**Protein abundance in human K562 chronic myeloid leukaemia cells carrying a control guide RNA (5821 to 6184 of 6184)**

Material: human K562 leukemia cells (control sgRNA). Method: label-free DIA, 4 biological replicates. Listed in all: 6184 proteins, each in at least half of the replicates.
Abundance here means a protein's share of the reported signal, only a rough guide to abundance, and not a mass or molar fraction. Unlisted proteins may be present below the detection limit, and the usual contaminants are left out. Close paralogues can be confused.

| Rank | Symbol | Abundance (ppm) |
| --- | --- | --- |
| 5821 | MTERF4 | 3.3 |
| 5822 | ZNF146 | 3.2 |
| 5823 | YAF2/RYBP | 3.2 |
| 5824 | KLHL11 | 3.2 |
| 5825 | CYB561D2 | 3.2 |
| 5826 | NAF1 | 3.2 |
| 5827 | GOLGA1 | 3.2 |
| 5828 | RINL | 3.2 |
| 5829 | RNF130 | 3.2 |
| 5830 | PAGR1 | 3.2 |
| 5831 | QSER1 | 3.2 |
| 5832 | INHBE | 3.2 |
| 5833 | IRS2 | 3.2 |
| 5834 | ZNF431/ZNF714 | 3.2 |
| 5835 | MIEF2 | 3.1 |
| 5836 | ATXN7L2 | 3.1 |
| 5837 | HELB | 3.1 |
| 5838 | SERINC3 | 3.1 |
| 5839 | CFAP57 | 3.1 |
| 5840 | CD99L2 | 3.1 |
| 5841 | GPBP1 | 3.1 |
| 5842 | AMMECR1L | 3.1 |
| 5843 | TPCN1 | 3.1 |
| 5844 | SLC7A11 | 3.1 |
| 5845 | BTBD7 | 3.1 |
| 5846 | GAB1 | 3 |
| 5847 | TBC1D2B | 3 |
| 5848 | CYP4V2 | 3 |
| 5849 | DFFB | 3 |
| 5850 | CCDC82 | 3 |
| 5851 | RGL2 | 3 |
| 5852 | CUEDC2 | 3 |
| 5853 | TRAPPC10 | 3 |
| 5854 | SLC25A36 | 3 |
| 5855 | LYL1 | 3 |
| 5856 | ZDHHC6 | 3 |
| 5857 | POMGNT2 | 3 |
| 5858 | RMDN2 | 3 |
| 5859 | SETX | 3 |
| 5860 | BORCS5 | 3 |
| 5861 | MID1IP1 | 3 |
| 5862 | DRAM2 | 3 |
| 5863 | REXO1 | 3 |
| 5864 | RELCH | 3 |
| 5865 | CHRAC1 | 3 |
| 5866 | VWDE | 2.9 |
| 5867 | RAD51D | 2.9 |
| 5868 | NOPCHAP1 | 2.9 |
| 5869 | STK10 | 2.9 |
| 5870 | NHLRC3 | 2.9 |
| 5871 | ZNF66 | 2.9 |
| 5872 | ZFP2 | 2.9 |
| 5873 | MNX1 | 2.9 |
| 5874 | NDOR1 | 2.9 |
| 5875 | TFPT | 2.9 |
| 5876 | SH2D2A | 2.9 |
| 5877 | LPIN1 | 2.9 |
| 5878 | TMEM175 | 2.9 |
| 5879 | PLEKHB2 | 2.8 |
| 5880 | MANBAL | 2.8 |
| 5881 | ZNF180 | 2.8 |
| 5882 | EPHB2 | 2.8 |
| 5883 | FANCM | 2.8 |
| 5884 | ATP5PF | 2.8 |
| 5885 | ZNF106 | 2.8 |
| 5886 | MT-ATP6 | 2.8 |
| 5887 | CNNM4 | 2.8 |
| 5888 | MTFR1L | 2.8 |
| 5889 | SERPINA3 | 2.8 |
| 5890 | SNAP25 | 2.8 |
| 5891 | PI4K2B | 2.8 |
| 5892 | INO80 | 2.8 |
| 5893 | SKIDA1 | 2.8 |
| 5894 | KCNH2 | 2.8 |
| 5895 | SNX8 | 2.8 |
| 5896 | TRIM44 | 2.8 |
| 5897 | C15orf39 | 2.8 |
| 5898 | ITPRIP | 2.8 |
| 5899 | ADNP2 | 2.8 |
| 5900 | DNMT3B/DNMT3A | 2.8 |
| 5901 | TRAPPC14 | 2.7 |
| 5902 | SMTN | 2.7 |
| 5903 | LRRC20 | 2.7 |
| 5904 | HTT | 2.7 |
| 5905 | IFRD2 | 2.7 |
| 5906 | KDM4B | 2.7 |
| 5907 | CCDC61 | 2.7 |
| 5908 | CLIC6/CLIC5 | 2.7 |
| 5909 | TAF3 | 2.7 |
| 5910 | MAP4K5 | 2.7 |
| 5911 | ZNF581 | 2.7 |
| 5912 | TRAPPC6A | 2.7 |
| 5913 | MAGEA3/MAGEA6 | 2.7 |
| 5914 | STX2 | 2.7 |
| 5915 | RAB3A | 2.6 |
| 5916 | NR2C2AP | 2.6 |
| 5917 | SENP7 | 2.6 |
| 5918 | RETREG2 | 2.6 |
| 5919 | CACUL1 | 2.6 |
| 5920 | MYO18B | 2.6 |
| 5921 | RNF34 | 2.6 |
| 5922 | ZNF618 | 2.6 |
| 5923 | CLCN6 | 2.6 |
| 5924 | DYNLT3 | 2.6 |
| 5925 | KIFC3 | 2.5 |
| 5926 | KDM7A | 2.5 |
| 5927 | LPIN2 | 2.5 |
| 5928 | PIGBOS1 | 2.5 |
| 5929 | RNF168 | 2.5 |
| 5930 | TBC1D31 | 2.5 |
| 5931 | USP54 | 2.5 |
| 5932 | MAPK6 | 2.5 |
| 5933 | SRGN | 2.5 |
| 5934 | ARHGEF11 | 2.5 |
| 5935 | WDR7 | 2.5 |
| 5936 | SMIM13 | 2.5 |
| 5937 | SEPHS2 | 2.5 |
| 5938 | RMI1 | 2.5 |
| 5939 | PEDS1 | 2.5 |
| 5940 | TOP1MT | 2.5 |
| 5941 | RHOBTB3 | 2.4 |
| 5942 | PARD3 | 2.4 |
| 5943 | TXNDC15 | 2.4 |
| 5944 | DERL2 | 2.4 |
| 5945 | KLF1 | 2.4 |
| 5946 | TEX2 | 2.4 |
| 5947 | DHX32 | 2.4 |
| 5948 | ATF7 | 2.4 |
| 5949 | ITM2A | 2.4 |
| 5950 | HELZ2 | 2.4 |
| 5951 | CFAP99 | 2.4 |
| 5952 | MLX | 2.4 |
| 5953 | TFEB | 2.3 |
| 5954 | ZBTB17 | 2.3 |
| 5955 | ETV3 | 2.3 |
| 5956 | NME4 | 2.3 |
| 5957 | ACD | 2.3 |
| 5958 | RNF10 | 2.3 |
| 5959 | PPIC | 2.3 |
| 5960 | DLG3 | 2.3 |
| 5961 | OSGEPL1 | 2.3 |
| 5962 | SSX3 | 2.3 |
| 5963 | RASGRP2 | 2.3 |
| 5964 | UNC93B1 | 2.3 |
| 5965 | TMCO6 | 2.3 |
| 5966 | MUS81 | 2.2 |
| 5967 | ZCCHC7 | 2.2 |
| 5968 | ABCC5 | 2.2 |
| 5969 | GNG12 | 2.2 |
| 5970 | NRDE2 | 2.2 |
| 5971 | USP30 | 2.2 |
| 5972 | NEK3 | 2.2 |
| 5973 | MRTFA | 2.2 |
| 5974 | FHIP2A | 2.2 |
| 5975 | ERGIC2 | 2.2 |
| 5976 | SGO2 | 2.2 |
| 5977 | GPR108 | 2.2 |
| 5978 | ACTR8 | 2.1 |
| 5979 | CD69 | 2.1 |
| 5980 | CCDC8 | 2.1 |
| 5981 | WDR83 | 2.1 |
| 5982 | PCGF3 | 2.1 |
| 5983 | RNF25 | 2.1 |
| 5984 | APOBEC3G | 2.1 |
| 5985 | NOTCH1/NOTCH2 | 2.1 |
| 5986 | BLTP3B | 2.1 |
| 5987 | CEMIP2 | 2.1 |
| 5988 | RRAS | 2.1 |
| 5989 | SMOC1 | 2.1 |
| 5990 | WASHC2C | 2.1 |
| 5991 | PODN | 2.1 |
| 5992 | B3GALT6 | 2.1 |
| 5993 | PLCB2 | 2.1 |
| 5994 | PHF12 | 2.1 |
| 5995 | MCL1 | 2.1 |
| 5996 | CENPT | 2 |
| 5997 | TFAP4 | 2 |
| 5998 | TMEM39B | 2 |
| 5999 | UBE3D | 2 |
| 6000 | NEK2 | 2 |
| 6001 | NBR1 | 2 |
| 6002 | CDKL5/PRKD3/PRKD1 | 2 |
| 6003 | PPP1R15B | 2 |
| 6004 | METAP1D | 2 |
| 6005 | PIK3CA | 2 |
| 6006 | JMJD4 | 2 |
| 6007 | ADAMTSL4 | 2 |
| 6008 | CENPL | 2 |
| 6009 | EPC1 | 1.9 |
| 6010 | SLC12A6 | 1.9 |
| 6011 | PPP1R14C | 1.9 |
| 6012 | MTMR3 | 1.9 |
| 6013 | TMOD2 | 1.9 |
| 6014 | ZBTB5 | 1.9 |
| 6015 | ENOX2 | 1.9 |
| 6016 | SUCO | 1.9 |
| 6017 | PXK | 1.9 |
| 6018 | ARHGAP15 | 1.9 |
| 6019 | KCTD2 | 1.9 |
| 6020 | CDCA3 | 1.9 |
| 6021 | GXYLT1 | 1.9 |
| 6022 | FUT8 | 1.8 |
| 6023 | MAP4K2 | 1.8 |
| 6024 | TRPT1 | 1.8 |
| 6025 | ING5 | 1.8 |
| 6026 | PRIMPOL | 1.8 |
| 6027 | CHTF8 | 1.8 |
| 6028 | CASS4 | 1.8 |
| 6029 | DEUP1 | 1.8 |
| 6030 | CDR2 | 1.8 |
| 6031 | CENPI | 1.8 |
| 6032 | LRRC8C | 1.8 |
| 6033 | CD84 | 1.8 |
| 6034 | GYPC/CNTNAP2 | 1.8 |
| 6035 | ZNF696 | 1.8 |
| 6036 | TAB2 | 1.8 |
| 6037 | GNG5 | 1.8 |
| 6038 | DNAAF2 | 1.8 |
| 6039 | XBP1 | 1.8 |
| 6040 | DUS4L | 1.7 |
| 6041 | ZFTA | 1.7 |
| 6042 | MAGED1 | 1.7 |
| 6043 | AMBRA1 | 1.7 |
| 6044 | MTFMT | 1.7 |
| 6045 | ATRX | 1.7 |
| 6046 | CHSY1 | 1.7 |
| 6047 | TTC17 | 1.7 |
| 6048 | EDEM2 | 1.7 |
| 6049 | VEZT | 1.7 |
| 6050 | SP6 | 1.7 |
| 6051 | ITM2C | 1.7 |
| 6052 | NIPA1 | 1.7 |
| 6053 | NCOA6 | 1.6 |
| 6054 | WDSUB1 | 1.6 |
| 6055 | CAPN15 | 1.6 |
| 6056 | KIF18A | 1.6 |
| 6057 | SNRNP48 | 1.6 |
| 6058 | NDRG1 | 1.6 |
| 6059 | CHFR | 1.6 |
| 6060 | ZFP3 | 1.6 |
| 6061 | ZKSCAN4 | 1.6 |
| 6062 | ATRN | 1.6 |
| 6063 | JARID2 | 1.6 |
| 6064 | ABHD5 | 1.5 |
| 6065 | CEP57L1 | 1.5 |
| 6066 | CREG1 | 1.5 |
| 6067 | ZFY/ZFX | 1.5 |
| 6068 | SHB | 1.5 |
| 6069 | TIMM10B | 1.5 |
| 6070 | PEX10 | 1.5 |
| 6071 | SLC41A3 | 1.5 |
| 6072 | RNF149 | 1.5 |
| 6073 | TSC1 | 1.5 |
| 6074 | CSPP1 | 1.5 |
| 6075 | SLC35D2 | 1.5 |
| 6076 | PALM3 | 1.4 |
| 6077 | PPIP5K1 | 1.4 |
| 6078 | DDX11L8/DDX12P | 1.4 |
| 6079 | SDC4 | 1.4 |
| 6080 | TRPS1 | 1.4 |
| 6081 | SNAPC2 | 1.4 |
| 6082 | SP140L | 1.4 |
| 6083 | ST6GALNAC1 | 1.4 |
| 6084 | FAM210B | 1.4 |
| 6085 | AGPAT4 | 1.4 |
| 6086 | COA5 | 1.4 |
| 6087 | SMIM8 | 1.4 |
| 6088 | AGTPBP1 | 1.4 |
| 6089 | FOXP4 | 1.4 |
| 6090 | FILIP1L | 1.3 |
| 6091 | UXS1 | 1.3 |
| 6092 | AHDC1 | 1.3 |
| 6093 | UBE2G1 | 1.3 |
| 6094 | UBXN8 | 1.3 |
| 6095 | RAP2C | 1.3 |
| 6096 | STK16 | 1.3 |
| 6097 | SETD5 | 1.3 |
| 6098 | CDKN1B | 1.2 |
| 6099 | KDM3A | 1.2 |
| 6100 | MAP3K3/MAP3K2 | 1.2 |
| 6101 | RPP14 | 1.2 |
| 6102 | CDT1 | 1.2 |
| 6103 | ADCY7 | 1.2 |
| 6104 | PPP1R16B | 1.2 |
| 6105 | CCDC167 | 1.2 |
| 6106 | RPS6KC1 | 1.1 |
| 6107 | KRBA1 | 1.1 |
| 6108 | ZNF652 | 1.1 |
| 6109 | RHPN2 | 1.1 |
| 6110 | ASXL1 | 1.1 |
| 6111 | SALL2 | 1.1 |
| 6112 | ASDURF | 1.1 |
| 6113 | RBIS | 1.1 |
| 6114 | ZNF280A/ZNF280B | 1.1 |
| 6115 | EPC2 | 1 |
| 6116 | FBXO45 | 1 |
| 6117 | S100A9 | 1 |
| 6118 | MED31 | 1 |
| 6119 | INAFM2 | 1 |
| 6120 | PDIK1L | 1 |
| 6121 | ESCO1 | 1 |
| 6122 | CPA4 | 1 |
| 6123 | WDFY3 | 0.98 |
| 6124 | MAP3K21 | 0.97 |
| 6125 | POLR1H | 0.96 |
| 6126 | SSNA1 | 0.95 |
| 6127 | MKRN1 | 0.94 |
| 6128 | SLC39A9 | 0.91 |
| 6129 | GGNBP2 | 0.9 |
| 6130 | INIP | 0.88 |
| 6131 | ZFYVE26 | 0.88 |
| 6132 | RBL2 | 0.87 |
| 6133 | DCUN1D3 | 0.86 |
| 6134 | PCNX3 | 0.81 |
| 6135 | DIPK2A | 0.8 |
| 6136 | COQ10A/COQ10B | 0.77 |
| 6137 | GALNT6 | 0.77 |
| 6138 | MAFF | 0.77 |
| 6139 | GINM1 | 0.77 |
| 6140 | PCGF5 | 0.75 |
| 6141 | PRSS8 | 0.74 |
| 6142 | F2R | 0.74 |
| 6143 | AGO4/AGO1 | 0.73 |
| 6144 | CFH | 0.73 |
| 6145 | IMPACT | 0.72 |
| 6146 | DYNC2I1 | 0.71 |
| 6147 | ZNF8 | 0.71 |
| 6148 | RFXAP | 0.7 |
| 6149 | SKIL | 0.7 |
| 6150 | EIF2AK1 | 0.68 |
| 6151 | RNF115 | 0.68 |
| 6152 | PLSCR3 | 0.67 |
| 6153 | SLC4A7 | 0.65 |
| 6154 | PABIR2 | 0.64 |
| 6155 | PANK1 | 0.63 |
| 6156 | REST | 0.6 |
| 6157 | BCL2L2 | 0.6 |
| 6158 | POT1 | 0.58 |
| 6159 | RPP40 | 0.56 |
| 6160 | SEC14L1 | 0.56 |
| 6161 | TRMT11 | 0.55 |
| 6162 | SLC2A13 | 0.55 |
| 6163 | RSPRY1 | 0.53 |
| 6164 | RGPD1/RGPD2 | 0.53 |
| 6165 | SPIN2A/SPIN2B | 0.52 |
| 6166 | GAB3 | 0.48 |
| 6167 | STARD8 | 0.46 |
| 6168 | SRXN1 | 0.43 |
| 6169 | ITGB3BP | 0.39 |
| 6170 | NFE2L1 | 0.38 |
| 6171 | YY1AP1 | 0.38 |
| 6172 | NUS1 | 0.33 |
| 6173 | CXXC5 | 0.32 |
| 6174 | PRKAB2 | 0.3 |
| 6175 | SPIRE1 | 0.29 |
| 6176 | ZBTB24 | 0.28 |
| 6177 | ADAT2 | 0.27 |
| 6178 | KDM4C | 0.27 |
| 6179 | PHC1 | 0.26 |
| 6180 | IRAK2 | 0.26 |
| 6181 | CNTROB | 0.25 |
| 6182 | UBA7 | 0.22 |
| 6183 | ALG14 | 0.2 |
| 6184 | LTBP1 | 0.18 |